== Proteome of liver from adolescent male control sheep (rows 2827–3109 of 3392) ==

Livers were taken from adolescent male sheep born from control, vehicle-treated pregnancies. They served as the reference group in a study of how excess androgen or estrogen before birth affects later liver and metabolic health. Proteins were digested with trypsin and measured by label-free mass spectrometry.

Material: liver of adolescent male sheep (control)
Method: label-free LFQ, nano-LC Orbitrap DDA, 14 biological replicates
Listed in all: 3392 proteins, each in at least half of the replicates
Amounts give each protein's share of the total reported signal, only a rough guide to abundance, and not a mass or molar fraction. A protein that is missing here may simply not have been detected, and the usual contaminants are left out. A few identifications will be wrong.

rank	gene	name	matched species	share (ppm)	found in
2827	MAML2	Mastermind-like protein 2	Bos taurus	4.4	8/14
2828	USP4	Ubiquitin carboxyl-terminal hydrolase 4	Bos taurus	4.4	9/14
2829	ATP6V0C	V-type proton ATPase 16 kDa proteolipid subunit c	Ovis aries	4.4	7/14
2830	SRSF1	Serine/arginine-rich splicing factor 1	Bos taurus	4.4	8/14
2831	SIRPA	Uncharacterized protein	Ovis aries	4.4	8/14
2832	POLR2J	DNA-directed RNA polymerase II subunit RPB11	Bos taurus	4.4	8/14
2833	TRM1	Tripartite terminase subunit 1	Equine herpesvirus 2	4.3	9/14
2834	C3orf58	Chromosome 3 open reading frame 58	Bos taurus	4.3	7/14
2835	COQ8A	Coenzyme Q8A	Ovis aries	4.3	9/14
2836	S100A12	Protein S100	Ovis aries	4.3	13/14
2837	HGD	Homogentisate 1,2-dioxygenase	Sus scrofa	4.3	14/14
2838	KLHDC1	Kelch domain containing 1	Equus caballus	4.3	10/14
2839	NUP93	Nuclear pore complex protein Nup93	Bos taurus	4.3	13/14
2840	NHP2	H/ACA ribonucleoprotein complex subunit 2	Bos taurus	4.3	8/14
2841	TNFAIP8	TNF alpha induced protein 8	Ovis aries	4.3	13/14
2842	CC2D1B	Coiled-coil and C2 domain containing 1B	Ovis aries	4.3	13/14
2843	CFD	Complement factor D	Bos taurus	4.2	11/14
2844	XRCC5	X-ray repair cross complementing 5	Ovis aries	4.2	8/14
2845	SLC43A3	Uncharacterized protein	Ovis aries	4.2	9/14
2846	LSM5	U6 snRNA-associated Sm-like protein LSm5	Bos taurus	4.2	13/14
2847	EEF1E1	Eukaryotic translation elongation factor 1 epsilon 1	Bos taurus	4.2	11/14
2848	LAMC1	Laminin subunit gamma 1	Ovis aries	4.2	9/14
2849	NCKAP1	NCK associated protein 1	Sus scrofa	4.2	9/14
2850	CYP2F3	Cytochrome P450 2F3	Capra hircus	4.2	9/14
2851	CXCR2	C-X-C chemokine receptor type 2	Bos indicus	4.2	8/14
2852	MCM3	DNA helicase	Ovis aries	4.2	8/14
2853	PGFS	Uncharacterized protein	Ovis aries	4.1	10/14
2854	MCU	Mitochondrial calcium uniporter	Equus caballus	4.1	10/14
2855	DAG1	Dystroglycan 1	Bos taurus	4.1	9/14
2856	PDLIM3	PDZ and LIM domain protein 3	Bos taurus	4.1	7/14
2857	CASP8	Caspase 8	Ovis aries	4.1	12/14
2858	ABHD10	Abhydrolase domain containing 10	Sus scrofa	4.1	13/14
2859	GHITM	Growth hormone-inducible transmembrane protein-like protein	Equus caballus	4.1	12/14
2860	ESRP2	Epithelial splicing regulatory protein 2	Ovis aries	4.1	12/14
2861	FGL1	Fibrinogen like 1	Equus caballus	4.1	9/14
2862	SGK3	Uncharacterized protein	Ovis aries	4.1	12/14
2863	ADD3	Adducin 3	Bos taurus	4.1	12/14
2864	GBA	Glucosylceramidase	Ovis aries	4.1	7/14
2865	AP1S1	AP-1 complex subunit sigma-1A	Bos taurus	4.1	9/14
2866	SDCBP	Syndecan binding protein	Bos taurus	4.1	11/14
2867	RENBP	N-acylglucosamine 2-epimerase	Bos taurus	4.1	12/14
2868	FBLN1	Fibulin-1	Ovis aries	4.1	8/14
2869	MT-ATP6	ATP synthase F(0) complex subunit a	Ovis aries	4	14/14
2870	FNDC3A	Fibronectin type III domain containing 3A	Bos taurus	4	12/14
2871	TRAF2	TNF receptor associated factor 2	Ovis aries	4	12/14
2872	YY1	YY1 transcription factor	Sus scrofa	4	9/14
2873	SLC9A3R2	Na(+)/H(+) exchange regulatory cofactor NHE-RF	Sus scrofa	4	7/14
2874	CYP2C31	Cytochrome P450 2C31	Capra hircus	4	12/14
2875	SDR39U1	Epimerase family protein SDR39U1	Bos taurus	4	14/14
2876	PGM3	Phosphoacetylglucosamine mutase	Ovis aries	4	12/14
2877	IPO11	Importin 11	Ovis aries	4	9/14
2878	CARNS1	Carnosine synthase 1	Ovis aries	4	12/14
2879	PPP4R3B	Protein phosphatase 4 regulatory subunit 3B	Equus caballus	4	7/14
2880	LRRC47	Leucine rich repeat containing 47	Ovis aries	4	10/14
2881	HSPH1	Heat shock protein family H (Hsp110) member 1	Equus caballus	4	11/14
2882	CAMSAP3	Calmodulin regulated spectrin associated protein family member 3	Bos taurus	4	13/14
2883	DCUN1D1	DCN1-like protein	Bos taurus	4	13/14
2884	DRA	MHC class II antigen	Ovis aries	4	7/14
2885	SMAP	Small acidic protein	Bos taurus	4	9/14
2886	G3N234	Uncharacterized protein	Bos taurus	4	9/14
2887	C1QA	Complement C1q A chain	Ovis aries	4	9/14
2888	LTBP4	Latent transforming growth factor beta binding protein 4	Ovis aries	4	8/14
2889	DAP3	Death associated protein 3	Ovis aries	4	12/14
2890	RIN3	Ras and Rab interactor 3	Ovis aries	4	10/14
2891	OR6Q1	Olfactory receptor	Bos taurus	4	8/14
2892	IST1	IST1 homolog	Bos taurus	4	7/14
2893	MPDZ	Multiple PDZ domain crumbs cell polarity complex component	Sus scrofa	3.9	9/14
2894	SC5	Cathelin-related peptide SC5	Ovis aries	3.9	8/14
2895	U5L2X6	ORF1a polyprotein	Porcine reproductive and respiratory syndrome virus	3.9	10/14
2896	SF3B2	Splicing factor 3b subunit 2	Bos taurus	3.9	7/14
2897	SUN2	Sad1 and UNC84 domain containing 2	Equus caballus	3.9	11/14
2898	SLC35D1	Solute carrier family 35 member D2-like protein	Bos taurus	3.9	14/14
2899	C16H5orf51	Uncharacterized protein	Ovis aries	3.9	12/14
2900	BCKDHA	Uncharacterized protein	Sus scrofa	3.9	7/14
2901	PPM1F	Protein phosphatase, Mg2+/Mn2+ dependent 1F	Ovis aries	3.9	14/14
2902	EPM2A	EPM2A, laforin glucan phosphatase	Bos taurus	3.9	14/14
2903	GOLPH3	Golgi phosphoprotein 3	Bos taurus	3.9	14/14
2904	UAP1L1	UDP-N-acetylglucosamine pyrophosphorylase 1 like 1	Bos taurus	3.9	10/14
2905	BRCC3	BRCA1/BRCA2-containing complex subunit 3	Equus caballus	3.9	10/14
2906	BIN1	Bridging integrator 1	Bos taurus	3.9	8/14
2907	EPN1	Epsin 1	Sus scrofa	3.9	10/14
2908	ATPAF2	ATP synthase mitochondrial F1 complex assembly factor 2	Equus caballus	3.9	12/14
2909	HBB	Hemoglobin subunit beta	Sus scrofa	3.9	9/14
2910	V5H5D0	Putative phosphate carrier protein mitochondrial sus scrofa solute carrier family 25 member 3	Ixodes ricinus	3.9	7/14
2911	CIAO1	Probable cytosolic iron-sulfur protein assembly protein CIAO1	Ovis aries	3.8	9/14
2912	CARS2	Cysteinyl-tRNA synthetase 2, mitochondrial (putative)	Ovis aries	3.8	11/14
2913	W5PVG9	Uncharacterized protein	Ovis aries	3.8	7/14
2914	TSTA3	Tissue specific transplantation antigen P35B	Bos taurus	3.8	10/14
2915	DDX21	Uncharacterized protein	Bos taurus	3.8	8/14
2916	CELF1	CUGBP Elav-like family member 1	Bos taurus	3.8	11/14
2917	LARGE2	LARGE xylosyl- and glucuronyltransferase 2	Sus scrofa	3.8	7/14
2918	MYO1D	Unconventional myosin-Id	Bos taurus	3.8	11/14
2919	GMPS	Guanine monophosphate synthase	Ovis aries	3.8	10/14
2920	HS1BP3	HCLS1 binding protein 3	Bos taurus	3.8	12/14
2921	AASS	Alpha-aminoadipic semialdehyde synthase, mitochondrial	Bos taurus	3.7	13/14
2922	GLB1L3	Beta-galactosidase	Bos taurus	3.7	8/14
2923	COMMD3	COMM domain-containing protein 3	Bos taurus	3.7	11/14
2924	FTO	Fat mass and obesity associated	Ovis aries	3.7	7/14
2925	RBKS	Ribokinase	Bos taurus	3.7	7/14
2926	SKP1	S-phase kinase-associated protein 1	Bos taurus	3.7	10/14
2927	GNG12	Guanine nucleotide-binding protein G(I)/G(S)/G(O) subunit gamma-12	Bos taurus	3.7	8/14
2928	GUCY1A2	Guanylate cyclase 1 soluble subunit alpha 2	Sus scrofa	3.7	8/14
2929	NOL9	Nucleolar protein 9	Ovis aries	3.7	7/14
2930	NYNRIN	NYN domain and retroviral integrase containing	Equus caballus	3.7	12/14
2931	RAD54L2	RAD54 like 2 (S. cerevisiae)	Sus scrofa	3.6	8/14
2932	PCNA	Proliferating cell nuclear antigen	Bos taurus	3.6	7/14
2933	DMTN	Dematin	Bos taurus	3.6	11/14
2934	ELP3	Elongator complex protein 3	Ovis aries	3.6	8/14
2935	ARFGAP1	ADP ribosylation factor GTPase activating protein 1	Bos taurus	3.6	9/14
2936	UBA2	Ubiquitin like modifier activating enzyme 2	Ovis aries	3.6	9/14
2937	DCPS	Decapping enzyme, scavenger	Ovis aries	3.6	9/14
2938	DNAJB2	DnaJ heat shock protein family (Hsp40) member B2	Sus scrofa	3.6	10/14
2939	SUPT5H	Transcription elongation factor SPT5	Sus scrofa	3.6	10/14
2940	HSPA4	Heat shock protein family A (Hsp70) member 4	Sus scrofa	3.6	9/14
2941	ATP5G3	ATP synthase lipid-binding protein	Sus scrofa	3.6	14/14
2942	THUMPD1	THUMP domain-containing protein 1	Bos taurus	3.6	10/14
2943	BID	BH3 interacting domain death agonist	Ovis aries	3.6	11/14
2944	NINJ1	Ninjurin 1	Bos taurus	3.5	13/14
2945	LCN2	Lipocalin 2	Ovis aries	3.5	7/14
2946	ETFA	Electron transfer flavoprotein alpha subunit	Equus caballus	3.5	9/14
2947	DUT	Uncharacterized protein	Equus caballus	3.5	7/14
2948	BAG6	Large proline-rich protein BAG6	Sus scrofa	3.5	9/14
2949	PTGFRN	Prostaglandin F2 receptor inhibitor	Ovis aries	3.5	12/14
2950	ERICH5	Glutamate rich 5	Ovis aries	3.5	8/14
2951	HECTD1	HECT domain E3 ubiquitin protein ligase 1	Equus caballus	3.5	12/14
2952	HEXB	Beta-hexosaminidase	Bos taurus	3.5	7/14
2953	K9K3N0	Farnesyl pyrophosphate synthase-like protein	Equus caballus	3.5	12/14
2954	PGM5	Uncharacterized protein	Sus scrofa	3.5	14/14
2955	RUVBL2	RuvB-like 2	Bos taurus	3.5	8/14
2956	PCOLCE	Procollagen C-endopeptidase enhancer	Bos taurus	3.4	11/14
2957	WASF3	WAS protein family member 3	Sus scrofa	3.4	12/14
2958	SARS2	Serine--tRNA ligase, mitochondrial	Bos taurus	3.4	8/14
2959	OSGEP	tRNA N6-adenosine threonylcarbamoyltransferase	Bos taurus	3.4	10/14
2960	PEX5	Peroxisomal targeting signal 1 receptor	Bos taurus	3.4	10/14
2961	MOB1B	MOB kinase activator 1B	Equus caballus	3.4	11/14
2962	GTF2I	General transcription factor II-I	Bos taurus	3.4	12/14
2963	E7	Protein E7	Bos taurus papillomavirus 21	3.4	7/14
2964	SERPINF1	Pigment epithelium-derived factor	Sus scrofa	3.4	11/14
2965	ABCF1	ATP binding cassette subfamily F member 1	Ovis aries	3.4	11/14
2966	TOR1A	Torsin	Bos taurus	3.3	13/14
2967	BOLA3	BolA-like protein 3	Bos taurus	3.3	12/14
2968	FERMT3	Fermitin family homolog 3	Bos taurus	3.3	10/14
2969	APEX1	DNA repair nuclease/redox regulator APEX1	Bos taurus	3.3	8/14
2970	WDR37	WD repeat domain 37	Ovis aries	3.3	9/14
2971	PAFAH1B3	Platelet-activating factor acetylhydrolase IB subunit alpha1	Bos taurus	3.3	11/14
2972	COX15	Heme A synthase COX15	Bos taurus	3.3	8/14
2973	PCDHB5	Protocadherin beta 5	Sus scrofa	3.3	10/14
2974	APOM	Apolipoprotein M	Bos taurus	3.3	12/14
2975	SERPINB11	Serpin family B member 11 (gene/pseudogene)	Sus scrofa	3.3	7/14
2976	GRK2	Beta-adrenergic receptor kinase 1	Bos taurus	3.3	8/14
2977	SMU1	WD40 repeat-containing protein SMU1	Bos taurus	3.3	12/14
2978	LSM7	LSM7 homolog, U6 small nuclear RNA and mRNA degradation associated	Sus scrofa	3.3	14/14
2979	CUTC	CutC copper transporter	Bos taurus	3.3	14/14
2980	DNAJB12	DnaJ subfamily B member 12-like protein	Capra hircus	3.2	11/14
2981	ACSL3	Acyl-CoA synthetase long chain family member 3	Ovis aries	3.2	9/14
2982	PSMB9	Proteasome subunit beta type-9	Bos taurus	3.2	7/14
2983	CFL1	Cofilin 1	Equus caballus	3.2	7/14
2984	RBM39	RNA binding motif protein 39	Ovis aries	3.2	12/14
2985	COQ6	Ubiquinone biosynthesis monooxygenase COQ6, mitochondrial	Ovis aries	3.2	8/14
2986	HNRNPA0	Heterogeneous nuclear ribonucleoprotein A0	Bos taurus	3.2	8/14
2987	TOP1	Uncharacterized protein	Ovis aries	3.2	7/14
2988	PIP4K2A	Phosphatidylinositol 5-phosphate 4-kinase type-2 alpha	Sus scrofa	3.2	11/14
2989	MTDH	Metadherin	Bos taurus	3.2	10/14
2990	FAM96B	Family with sequence similarity 96 member B	Ovis aries	3.2	12/14
2991	MVP	Major vault protein	Bos taurus	3.2	14/14
2992	A0A287A0E5	RHEB protein	Sus scrofa	3.2	11/14
2993	PUS1	tRNA pseudouridine synthase	Equus caballus	3.2	7/14
2994	VRTN	Vertnin	Sus scrofa	3.2	7/14
2995	CLPX	Caseinolytic mitochondrial matrix peptidase chaperone subunit	Bos taurus	3.1	9/14
2996	ACTL6A	Actin like 6A	Sus scrofa	3.1	7/14
2997	KIF23	Kinesin-like protein	Bos taurus	3.1	8/14
2998	CARD19	Caspase recruitment domain-containing protein 19	Bos taurus	3.1	9/14
2999	D2HGDH	D-2-hydroxyglutarate dehydrogenase	Ovis aries	3.1	13/14
3000	PRPSAP1	Phosphoribosyl pyrophosphate synthetase associated protein 1	Sus scrofa	3.1	13/14
3001	CDIPT	CDP-diacylglycerol--inositol 3-phosphatidyltransferase	Bos taurus	3.1	8/14
3002	IFI16l	Interferon gamma inducible protein 16-like protein transcript variant 1	Ovis aries	3.1	8/14
3003	F7CZQ1	Uncharacterized protein	Equus caballus	3.1	11/14
3004	VP5	Outer capsid protein	African horse sickness virus 9	3.1	13/14
3005	FAM114A1	Protein FAM114A2	Bos taurus	3.1	11/14
3006	AGPAT3	1-acylglycerol-3-phosphate O-acyltransferase 3	Sus scrofa	3.1	10/14
3007	VPS25	Vacuolar protein sorting 25 homolog	Sus scrofa	3.1	11/14
3008	F1SVB3	Uncharacterized protein	Sus scrofa	3.1	8/14
3009	PEF1	Penta-EF-hand domain containing 1	Sus scrofa	3.1	10/14
3010	SSBP1	Single stranded DNA binding protein 1	Ovis aries	3.1	8/14
3011	MECP2	Methyl-CpG-binding protein 2	Sus scrofa	3.1	13/14
3012	ACTR3B	ARP3 actin related protein 3 homolog B	Sus scrofa	3.1	7/14
3013	RMND1	Required for meiotic nuclear division 1 homolog	Ovis aries	3.1	7/14
3014	HAL	Histidine ammonia-lyase	Bos taurus	3.1	7/14
3015	SMAP2	Stromal membrane-associated protein 2	Bos taurus	3.1	10/14
3016	LAMP1	Lysosomal associated membrane protein 1	Ovis aries	3.1	11/14
3017	HPGD	15-hydroxyprostaglandin dehydrogenase	Sus scrofa	3.1	8/14
3018	OS9	OS9, endoplasmic reticulum lectin	Ovis aries	3	12/14
3019	STRC	Stereocilin	Bos taurus	3	7/14
3020	CTSS	Cathepsin S	Ovis aries	3	8/14
3021	NUP160	Nucleoporin 160	Ovis aries	3	8/14
3022	CAPRIN1	Caprin-1	Bos taurus	3	8/14
3023	SLC16A1	Solute carrier family 16 member 1	Ovis aries	3	14/14
3024	LOC101111190	Uncharacterized protein	Ovis aries	3	7/14
3025	W5P5R4	Uncharacterized protein	Ovis aries	3	11/14
3026	EEF1B	Elongation factor 1-beta	Sus scrofa	3	8/14
3027	ACOT9	Acyl-coenzyme A thioesterase 9, mitochondrial	Bos taurus	3	7/14
3028	RCN2	Reticulocalbin 2	Bos taurus	2.9	7/14
3029	RNF123	Ring finger protein 123	Ovis aries	2.9	9/14
3030	CA3	Carbonic anhydrase 3	Equus caballus	2.9	12/14
3031	GPD1L	Glycerol-3-phosphate dehydrogenase	Bos taurus	2.9	11/14
3032	BSDC1	BSD domain-containing protein 1	Bos taurus	2.9	11/14
3033	ARG2	Arginase-2, mitochondrial	Bos taurus	2.9	8/14
3034	NASP	Uncharacterized protein	Ovis aries	2.9	7/14
3035	SARNP	SAP domain containing ribonucleoprotein	Sus scrofa	2.9	9/14
3036	TRIM24	Tripartite motif containing 24	Bos taurus	2.9	7/14
3037	CFP	Complement factor properdin	Ovis aries	2.9	10/14
3038	SHTN1	Shootin 1	Equus caballus	2.9	9/14
3039	TRIM21	Tripartite motif containing 21	Ovis aries	2.9	13/14
3040	MMS19	MMS19 homolog, cytosolic iron-sulfur assembly component	Ovis aries	2.9	10/14
3041	DHODH	Dihydroorotate dehydrogenase (quinone)	Ovis aries	2.9	8/14
3042	SELENOM	Selenoprotein M	Ovis aries	2.9	7/14
3043	EDF1	Endothelial differentiation related factor 1	Ovis aries	2.9	11/14
3044	THOC2	Uncharacterized protein	Bos taurus	2.9	7/14
3045	ASNS	Asparagine synthetase (glutamine-hydrolyzing)	Equus caballus	2.9	8/14
3046	EPS15L1	Epidermal growth factor receptor pathway substrate 15 like 1	Ovis aries	2.9	11/14
3047	NUP107	Nucleoporin 107	Ovis aries	2.9	14/14
3048	EMC1	ER membrane protein complex subunit 1	Bos taurus	2.8	9/14
3049	NUSAP1	Nucleolar and spindle associated protein 1	Ovis aries	2.8	13/14
3050	RGS13	Regulator of G protein signaling 13	Sus scrofa	2.8	7/14
3051	FLNA	Filamin A	Sus scrofa	2.8	8/14
3052	PRPF6	Pre-mRNA processing factor 6	Sus scrofa	2.8	7/14
3053	KPNA1	Importin subunit alpha-5	Bos taurus	2.8	11/14
3054	PPP1R12A	Protein phosphatase 1 regulatory subunit 12A	Equus caballus	2.8	9/14
3055	TTC37	Tetratricopeptide repeat domain 37	Bos taurus	2.8	13/14
3056	LCP2	Lymphocyte cytosolic protein 2	Ovis aries	2.8	13/14
3057	SLC27A6	Solute carrier family 27 member 6	Ovis aries	2.8	12/14
3058	SARM1	Sterile alpha and TIR motif containing 1	Ovis aries	2.8	9/14
3059	ADA	Adenosine deaminase	Ovis aries	2.8	8/14
3060	MARS2	Methionine--tRNA ligase, mitochondrial	Bos taurus	2.8	8/14
3061	UGT1A9	UDP-glucuronosyltransferase	Ovis aries	2.7	8/14
3062	OPG150	Intermediate transcription factor 3 large subunit	Vaccinia virus	2.7	9/14
3063	ACAD10	Acyl-CoA dehydrogenase family member 10	Sus scrofa	2.7	7/14
3064	SNRPG	Small nuclear ribonucleoprotein G	Bos taurus	2.7	7/14
3065	SHC1	SHC adaptor protein 1	Equus caballus	2.7	9/14
3066	SPHKAP	SPHK1 interactor, AKAP domain containing	Sus scrofa	2.7	11/14
3067	PDXP	Chronophin	Bos taurus	2.7	8/14
3068	MIEN1	Migration and invasion enhancer 1	Ovis aries	2.7	10/14
3069	DIABLO	Diablo IAP-binding mitochondrial protein	Ovis aries	2.7	9/14
3070	USP7	MATH (Meprin-associated Traf homology) domain containing family member (Math-33)-like	Bos taurus	2.7	9/14
3071	USP47	Ubiquitin specific peptidase 47	Ovis aries	2.7	12/14
3072	LOC101121563	Uncharacterized protein	Ovis aries	2.7	9/14
3073	POLA1	DNA polymerase	Ovis aries	2.7	9/14
3074	GANAB	Neutral alpha-glucosidase AB	Sus scrofa	2.7	9/14
3075	VP2	Outer capsid protein	African horse sickness virus 2	2.7	10/14
3076	PRCP	Lysosomal Pro-X carboxypeptidase	Bos taurus	2.7	11/14
3077	MRPS7	Mitochondrial ribosomal protein S7	Sus scrofa	2.7	13/14
3078	ATG3	Ubiquitin-like-conjugating enzyme ATG3	Bos taurus	2.6	8/14
3079	LOC616332	LOC616332 protein	Sus scrofa	2.6	9/14
3080	YKT6	Synaptobrevin homolog YKT6	Bos taurus	2.6	13/14
3081	USP11	Ubiquitin specific peptidase 11	Ovis aries	2.6	7/14
3082	LARP1	La ribonucleoprotein domain family member 1	Bos taurus	2.6	12/14
3083	PIP5K1C	Phosphatidylinositol-4-phosphate 5-kinase type 1 gamma	Sus scrofa	2.6	12/14
3084	DCAF8	Uncharacterized protein	Equus caballus	2.6	9/14
3085	LOC101119384	Uncharacterized protein	Ovis aries	2.6	10/14
3086	MTX1	Metaxin-1	Bos taurus	2.6	8/14
3087	HSPH1	Heat shock protein 105 kDa	Bos taurus	2.6	14/14
3088	SGSH	N-sulfoglucosamine sulfohydrolase	Ovis aries	2.6	9/14
3089	RTN3	Reticulon-3	Bos taurus	2.6	12/14
3090	EPB41L5	Erythrocyte membrane protein band 4.1 like 5	Ovis aries	2.6	11/14
3091	PSMG2	Proteasome assembly chaperone 2	Bos taurus	2.6	13/14
3092	ATG7	Autophagy related 7	Ovis aries	2.6	13/14
3093	WDR44	WD repeat-containing protein 44	Bos taurus	2.6	7/14
3094	ESAM	Endothelial cell adhesion molecule	Ovis aries	2.6	12/14
3095	A1YZ34	Xanthine oxidoreductase	Capra hircus	2.6	11/14
3096	CHN2	Chimerin 2	Equus caballus	2.6	10/14
3097	PCBD2	Pterin-4 alpha-carbinolamine dehydratase 2	Equus caballus	2.5	14/14
3098	SRP72	Signal recognition particle subunit SRP72	Equus caballus	2.5	7/14
3099	PALLD	Palladin, cytoskeletal associated protein	Ovis aries	2.5	10/14
3100	BRWD1	Proteasome assembly chaperone 1	Sus scrofa	2.5	8/14
3101	TROVE2	TROVE domain family member 2	Bos taurus	2.5	9/14
3102	KANK2	KN motif and ankyrin repeat domains 2	Ovis aries	2.5	14/14
3103	MRPS25	Mitochondrial ribosomal protein S25	Equus caballus	2.5	14/14
3104	FAM98B	Family with sequence similarity 98 member B	Bos taurus	2.5	7/14
3105	HNRNPUL1	HNRNPUL1 protein	Bos taurus	2.5	14/14
3106	IDH3B	Isocitrate dehydrogenase [NAD] subunit beta, mitochondrial	Bos taurus	2.5	8/14
3107	ADCY3	Adenylate cyclase 3	Sus scrofa	2.5	7/14
3108	SMC2	Structural maintenance of chromosomes protein	Ovis aries	2.5	8/14
3109	SAMHD1	Uncharacterized protein	Sus scrofa	2.5	8/14